**Zfyve16, FYVE-type domain-containing protein, Cavia porcellus**

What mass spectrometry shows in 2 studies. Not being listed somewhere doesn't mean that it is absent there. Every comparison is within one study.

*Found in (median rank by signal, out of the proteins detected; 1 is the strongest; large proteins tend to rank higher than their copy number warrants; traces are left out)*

choroid: no. 2200 of 6700 (1 study)
sclera: no. 3300 of 6100 (1 study)

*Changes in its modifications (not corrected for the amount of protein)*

S882 phosphorylation (XP_003479524.2): left ventricle free wall of guinea pig hearts | aortic constriction plus isoproterenol heart failure vs sham control | 1.7× higher (n=4)
S882 phosphorylation (XP_003479524.2): left ventricle free wall of guinea pig hearts | SB p38 inhibitor treatment vs no inhibitor, both in aortic constriction plus isoproterenol heart failure | 1.6× lower (n=4)